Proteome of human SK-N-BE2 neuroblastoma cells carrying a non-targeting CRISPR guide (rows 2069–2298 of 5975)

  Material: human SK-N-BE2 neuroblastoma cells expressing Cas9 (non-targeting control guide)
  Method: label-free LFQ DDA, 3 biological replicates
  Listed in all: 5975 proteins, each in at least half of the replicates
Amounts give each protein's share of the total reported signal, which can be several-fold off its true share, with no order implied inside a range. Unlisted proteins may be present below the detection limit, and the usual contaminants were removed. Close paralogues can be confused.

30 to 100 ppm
  Aladin (AAAS) [Q9NRG9]
  Acyl-coenzyme A thioesterase 13 (ACOT13) [Q9NPJ3]
  Peroxisomal acyl-coenzyme A oxidase 3 (ACOX3) [O15254]
  Arf-GAP domain and FG repeat-containing protein 1 (AGFG1) [P52594]
  Protein argonaute-2 (AGO2) [Q9UKV8]
  Cytosolic carboxypeptidase 1 (AGTPBP1) [Q9UPW5]
  Axin interactor, dorsalization-associated protein (AIDA) [Q96BJ3]
  Aldehyde dehydrogenase family 16 member A1 (ALDH16A1) [Q8IZ83]
  Rho GTPase-activating protein 17 (ARHGAP17) [Q68EM7]
  Rho guanine nucleotide exchange factor 7 (ARHGEF7) [Q14155]
  AT-rich interactive domain-containing protein 1B (ARID1B) [Q8NFD5]
  cAMP-regulated phosphoprotein 19 (ARPP19) [P56211]
  Arf-GAP with SH3 domain, ANK repeat and PH domain-containing protein 1 (ASAP1) [Q9ULH1]
  Activating signal cointegrator 1 complex subunit 3 (ASCC3) [Q8N3C0]
  Tether containing UBX domain for GLUT4 (ASPSCR1) [Q9BZE9]
  Outer mitochondrial transmembrane helix translocase (ATAD1) [Q8NBU5]
  Copper transport protein ATOX1 (ATOX1) [O00244]
  Calcium-transporting ATPase type 2C member 1 (ATP2C1) [P98194]
  ATP synthase F(0) complex subunit e, mitochondrial (ATP5ME) [P56385]
  ATP synthase F(0) complex subunit k, mitochondrial (ATP5MK) [Q96IX5]
  Ataxin-2 (ATXN2) [Q99700]
  Apoptosis regulator BAX (BAX) [Q07812]
  2-oxoisovalerate dehydrogenase subunit alpha, mitochondrial (BCKDHA) [P12694]
  Polycomb complex protein BMI-1 (BMI1) [P35226]
  Lys-63-specific deubiquitinase BRCC36 (BRCC3) [P46736]
  TATA-binding protein-associated factor 172 (BTAF1) [O14981]
  Calcium-binding protein 39 (CAB39) [Q9Y376]
  Coiled-coil domain-containing protein 137 (CCDC137) [Q6PK04]
  CD99 antigen (CD99) [P14209]
  Cell division cycle protein 27 homolog (CDC27) [G5EA36]
  Pre-mRNA-processing factor 17 (CDC40) [O60508]
  Cyclin-dependent kinase 5 (CDK5) [Q00535]
  Cyclin-dependent kinase 9 (CDK9) [P50750]
  Centrosomal protein of 44 kDa (CEP44) [Q9C0F1]
  Chromatin assembly factor 1 subunit B (CHAF1B) [Q13112]
  Chromodomain-helicase-DNA-binding protein 1-like (CHD1L) [Q86WJ1]
  CDGSH iron-sulfur domain-containing protein 2 (CISD2) [Q8N5K1]
  Protein CMSS1 (CMSS1) [Q9BQ75]
  CCR4-NOT transcription complex subunit 2 (CNOT2) [Q9NZN8]
  Protein canopy homolog 3 (CNPY3) [Q9BT09]
  Ciliary neurotrophic factor receptor subunit alpha (CNTFR) [P26992]
  Collagen alpha-1(VI) chain (COL6A1) [P12109]
  Probable serine carboxypeptidase CPVL (CPVL) [Q9H3G5]
  Chondroitin sulfate proteoglycan 4 (CSPG4) [Q6UVK1]
  CTP synthase 2 (CTPS2) [Q9NRF8]
  Homeobox protein cut-like (CUX1) [A0A2R8Y852]
  Lariat debranching enzyme (DBR1) [Q9UK59]
  DDB1- and CUL4-associated factor 7 (DCAF7) [P61962]
  Dynactin subunit 4 (DCTN4) [Q9UJW0]
  DNA fragmentation factor subunit alpha (DFFA) [O00273]
  2-oxoadipate dehydrogenase complex component E1 (DHTKD1) [Q96HY7]
  Pre-mRNA-splicing factor ATP-dependent RNA helicase DHX16 (DHX16) [O60231]
  Endoribonuclease Dicer (DICER1) [Q9UPY3]
  Disco-interacting protein 2 homolog B (DIP2B) [Q9P265]
  Disks large homolog 1 (DLG1) [Q12959]
  Dynein axonemal assembly factor 5 (DNAAF5) [Q86Y56]
  DnaJ homolog subfamily A member 3, mitochondrial (DNAJA3) [Q96EY1]
  Dihydropyrimidinase-related protein 4 (DPYSL4) [O14531]
  Dr1-associated corepressor (DRAP1) [Q14919]
  Dynein light chain Tctex-type 1 (DYNLT1) [P63172]
  Ethylmalonyl-CoA decarboxylase (ECHDC1) [Q9NTX5]
  Eukaryotic translation initiation factor 4 gamma 3 (EIF4G3) [A0A0U1RQK7]
  Elongin-A (ELOA) [Q14241]
  Epoxide hydrolase 1 (EPHX1) [P07099]
  Exosome complex component RRP4 (EXOSC2) [Q13868]
  Exosome complex component MTR3 (EXOSC6) [Q5RKV6]
  Exosome complex component RRP43 (EXOSC8) [Q96B26]
  Exosome complex component RRP45 (EXOSC9) [Q06265]
  Oxaloacetate tautomerase FAHD1, mitochondrial (FAHD1) [Q6P587]
  Protein FAM107B (FAM107B) [Q9H098]
  Fanconi anemia group I protein (FANCI) [Q9NVI1]
  RNA 2'-O-methyltransferase FBLL1 (FBLL1) [A6NHQ2]
  Squalene synthase (FDFT1) [P37268]
  Mitochondrial fission 1 protein (FIS1) [Q9Y3D6]
  Protein FRG1 (FRG1) [Q14331]
  Gamma-glutamylcyclotransferase (GGCT) [O75223]
  Guanine nucleotide-binding protein G(o) subunit alpha (GNAO1) [P09471]
  Guanine nucleotide-binding protein G(q) subunit alpha (GNAQ) [P50148]
  Guanine nucleotide-binding protein G(I)/G(S)/G(O) subunit gamma-2 (GNG2) [P59768]
  Golgin subfamily A member 2 (GOLGA2) [Q08379]
  Genetic suppressor element 1 (GSE1) [Q14687]
  Glutathione S-transferase Mu 2 (GSTM2) [P28161]
  General transcription factor 3C polypeptide 3 (GTF3C3) [Q9Y5Q9]
  Guanylate kinase (GUK1) [B1ANH0]
  E3 ubiquitin-protein ligase HECTD1 (HECTD1) [Q9ULT8]
  Non-histone chromosomal protein HMG-14 (HMGN1) [P05114]
  Heme oxygenase 2 (HMOX2) [P30519]
  Interferon-induced protein with tetratricopeptide repeats 5 (IFIT5) [Q13325]
  U3 small nucleolar ribonucleoprotein protein IMP3 (IMP3) [Q9NV31]
  Integrator complex subunit 1 (INTS1) [Q8N201]
  Integrator complex subunit 4 (INTS4) [Q96HW7]
  Interferon-stimulated 20 kDa exonuclease-like 2 (ISG20L2) [Q9H9L3]
  IST1 homolog (IST1) [P53990]
  Lysosome-associated membrane glycoprotein 2 (LAMP2) [P13473]
  La-related protein 4 (LARP4) [Q71RC2]
  Lysocardiolipin acyltransferase 1 (LCLAT1) [Q6UWP7]
  RNA polymerase-associated protein LEO1 (LEO1) [Q8WVC0]
  Lipoma-preferred partner (LPP) [Q93052]
  Large subunit GTPase 1 homolog (LSG1) [Q9H089]
  RRM domain-containing protein (M0QYT0)
  Mitotic spindle assembly checkpoint protein MAD2A (MAD2L1) [Q13257]
  Amine oxidase [flavin-containing] A (MAOA) [P21397]
  Methylcrotonoyl-CoA carboxylase subunit alpha, mitochondrial (MCCC1) [Q96RQ3]
  Mitochondrial fission factor (MFF) [Q9GZY8]
  Protein MIX23 (MIX23) [Q4VC31]
  Methylmalonyl-CoA mutase, mitochondrial (MMUT) [P22033]
  MOB kinase activator 1A (MOB1A) [Q9H8S9]
  Mortality factor 4-like protein 1 (MORF4L1) [Q9UBU8]
  Large ribosomal subunit protein bL17m (MRPL17) [Q9NRX2]
  Large ribosomal subunit protein uL2m (MRPL2) [Q5T653]
  Large ribosomal subunit protein bL21m (MRPL21) [Q7Z2W9]
  Large ribosomal subunit protein mL43 (MRPL43) [Q8N983]
  Large ribosomal subunit protein mL49 (MRPL49) [Q13405]
  Small ribosomal subunit protein mS34 (MRPS34) [P82930]
  Methionine synthase (MTR) [Q99707]
  N-myc proto-oncogene protein (MYCN) [P04198]
  Unconventional myosin-Va (MYO5A) [Q9Y4I1]
  Neural cell adhesion molecule 1 (NCAM1) [P13591]
  Nuclear receptor coactivator 7 (NCOA7) [Q8NI08]
  Nuclear receptor corepressor 2 (NCOR2) [Q9Y618]
  NADH dehydrogenase [ubiquinone] 1 alpha subcomplex subunit 12 (NDUFA12) [Q9UI09]
  NADH dehydrogenase [ubiquinone] 1 alpha subcomplex subunit 13 (NDUFA13) [Q9P0J0]
  NADH dehydrogenase [ubiquinone] 1 beta subcomplex subunit 9 (NDUFB9) [Q9Y6M9]
  NADH dehydrogenase [ubiquinone] iron-sulfur protein 5 (NDUFS5) [O43920]
  Negative elongation factor C/D (NELFCD) [Q8IXH7]
  Ribosome quality control complex subunit NEMF (NEMF) [O60524]
  Nipped-B-like protein (NIPBL) [Q6KC79]
  Nucleolar protein 16 (NOP16) [Q9Y3C1]
  Nitric oxide synthase-interacting protein (NOSIP) [Q9Y314]
  Nuclear receptor-binding protein (NRBP1) [Q9UHY1]
  Sterol-4-alpha-carboxylate 3-dehydrogenase, decarboxylating (NSDHL) [Q15738]
  FMR1-interacting protein NUFIP2 (NUFIP2) [Q7Z417]
  Protein numb homolog (NUMB) [P49757]
  Nucleoporin Nup37 (NUP37) [Q8NFH4]
  Prolyl 3-hydroxylase OGFOD1 (OGFOD1) [Q8N543]
  Succinyl-CoA:3-ketoacid coenzyme A transferase 1, mitochondrial (OXCT1) [P55809]
  Poly(A)-specific ribonuclease PARN (PARN) [O95453]
  Protein PBDC1 (PBDC1) [Q9BVG4]
  Programmed cell death protein 6 (PDCD6) [O75340]
  Pyruvate dehydrogenase protein X component, mitochondrial (PDHX) [O00330]
  PHD finger protein 3 (PHF3) [Q92576]
  PHD finger-like domain-containing protein 5A (PHF5A) [Q7RTV0]
  1-phosphatidylinositol 4,5-bisphosphate phosphodiesterase beta-3 (PLCB3) [Q01970]
  DNA-directed RNA polymerase I subunit RPA2 (POLR1B) [Q9H9Y6]
  DNA-directed RNA polymerases I and III subunit RPAC1 (POLR1C) [O15160]
  Peptidyl-prolyl cis-trans isomerase E (PPIE) [Q9UNP9]
  Peptidyl-prolyl cis-trans isomerase G (PPIG) [Q13427]
  Peptidyl-prolyl cis-trans isomerase-like 4 (PPIL4) [Q8WUA2]
  Protein phosphatase 1A (PPM1A) [P35813]
  Serine/threonine-protein phosphatase 2A 56 kDa regulatory subunit epsilon isoform (PPP2R5E) [Q16537]
  Peptidylprolyl isomerase domain and WD repeat-containing protein 1 (PPWD1) [Q96BP3]
  Pre-mRNA-splicing factor 38A (PRPF38A) [Q8NAV1]
  Protein PRRC2B (PRRC2B) [Q5JSZ5]
  Serine/threonine-protein phosphatase 2A activator (PTPA) [Q15257]
  Partner of Y14 and mago (PYM1) [Q9BRP8]
  Ras-related protein Rab-18 (RAB18) [Q9NP72]
  Rab GTPase-activating protein 1 (RABGAP1) [Q9Y3P9]
  Rac GTPase-activating protein 1 (RACGAP1) [Q9H0H5]
  E3 ubiquitin-protein ligase RBBP6 (RBBP6) [Q7Z6E9]
  Probable RNA-binding protein 19 (RBM19) [Q9Y4C8]
  Retinol dehydrogenase 11 (RDH11) [Q8TC12]
  RNA exonuclease 4 (REXO4) [Q9GZR2]
  GTP-binding protein Rheb (RHEB) [Q15382]
  Mitochondrial Rho GTPase 2 (RHOT2) [Q8IXI1]
  2-iminobutanoate/2-iminopropanoate deaminase (RIDA) [P52758]
  RNA polymerase II-associated protein 3 (RPAP3) [Q9H6T3]
  Ribosome production factor 1 (RPF1) [Q9H9Y2]
  RRP15-like protein (RRP15) [Q9Y3B9]
  U3 small nucleolar RNA-interacting protein 2 (RRP9) [O43818]
  RNA 3'-terminal phosphate cyclase (RTCA) [O00442]
  Phosphatidylinositol-3-phosphatase SAC1 (SACM1L) [Q9NTJ5]
  Sacsin (SACS) [Q9NZJ4]
  Serine--tRNA ligase, mitochondrial (SARS2) [Q9NP81]
  Protein SCAF11 (SCAF11) [Q99590]
  Protein scribble homolog (SCRIB) [Q14160]
  45 kDa calcium-binding protein (SDF4) [Q9BRK5]
  Protein transport protein Sec24B (SEC24B) [O95487]
  Nucleoporin SEH1 (SEH1L) [Q96EE3]
  Septin-10 (SEPTIN10) [Q9P0V9]
  Endophilin-B1 (SH3GLB1) [Q9Y371]
  Tricarboxylate transport protein, mitochondrial (SLC25A1) [P53007]
  Synaptosomal-associated protein 23 (SNAP23) [O00161]
  Sorting nexin-12 (SNX12) [Q9UMY4]
  Sorting nexin-5 (SNX5) [Q9Y5X3]
  Sterol O-acyltransferase 1 (SOAT1) [P35610]
  Sperm-associated antigen 7 (SPAG7) [O75391]
  Msx2-interacting protein (SPEN) [Q96T58]
  Signal transducer and activator of transcription 1-alpha/beta (STAT1) [P42224]
  Striatin (STRN) [O43815]
  SUN domain-containing protein 2 (SUN2) [Q9UH99]
  Surfeit locus protein 6 (SURF6) [O75683]
  Synaptotagmin-1 (SYT1) [P21579]
  Deoxyribonuclease TATDN1 (TATDN1) [Q6P1N9]
  Transducin beta-like protein 2 (TBL2) [Q9Y4P3]
  Transcription factor AP-2-beta (TFAP2B) [Q92481]
  Tuftelin-interacting protein 11 (TFIP11) [Q9UBB9]
  Mitochondrial import inner membrane translocase subunit Tim9 (TIMM9) [Q9Y5J7]
  Transducin-like enhancer protein 1 (TLE1) [Q04724]
  Transmembrane 9 superfamily member 2 (TM9SF2) [Q99805]
  Transmembrane emp24 domain-containing protein 9 (TMED9) [Q9BVK6]
  Tropomodulin-3 (TMOD3) [Q9NYL9]
  Mitochondrial import receptor subunit TOM5 homolog (TOMM5) [Q8N4H5]
  Torsin-1A-interacting protein 2 (TOR1AIP2) [Q8NFQ8]
  E3 ubiquitin-protein ligase TRIM33 (TRIM33) [Q9UPN9]
  Testis-specific Y-encoded-like protein 5 (TSPYL5) [Q86VY4]
  Gamma-tubulin complex component 2 (TUBGCP2) [Q9BSJ2]
  Thioredoxin domain-containing protein 9 (TXNDC9) [O14530]
  Ubiquitin-associated protein 2 (UBAP2) [Q5T6F2]
  Ubiquitin-conjugating enzyme E2 C (UBE2C) [O00762]
  Ubiquitin-conjugating enzyme E2 Q1 (UBE2Q1) [Q7Z7E8]
  Ubiquitin-protein ligase E3A (UBE3A) [Q05086]
  Ubiquitin-protein ligase E3C (UBE3C) [Q15386]
  Ubiquitin-like domain-containing CTD phosphatase 1 (UBLCP1) [Q8WVY7]
  Ufm1-specific protease 2 (UFSP2) [Q9NUQ7]
  Cytochrome b-c1 complex subunit 6, mitochondrial (UQCRH/UQCRHL) [P07919]
  Cytochrome b-c1 complex subunit 8 (UQCRQ) [O14949]
  Ubiquitin carboxyl-terminal hydrolase 47 (USP47) [Q96K76]
  Probable U3 small nucleolar RNA-associated protein 11 (UTP11) [Q9Y3A2]
  Protein virilizer homolog (VIRMA) [Q69YN4]
  Serine/threonine-protein kinase VRK1 (VRK1) [Q99986]
  WW domain-containing adapter protein with coiled-coil (WAC) [Q9BTA9]
  WD repeat-containing protein 26 (WDR26) [Q9H7D7]
  Pre-mRNA-splicing regulator WTAP (WTAP) [Q15007]
  3'-5' RNA helicase YTHDC2 (YTHDC2) [Q9H6S0]
  Zinc finger C2HC domain-containing protein 1A (ZC2HC1A) [Q96GY0]
  Zinc finger CCCH domain-containing protein 15 (ZC3H15) [Q8WU90]
  Zinc finger CCCH-type antiviral protein 1-like (ZC3HAV1L) [Q96H79]
  Zinc finger homeobox protein 4 (ZFHX4) [Q86UP3]
  Zinc finger MYM-type protein 3 (ZMYM3) [Q14202]
  Zinc finger protein ZPR1 (ZPR1) [O75312]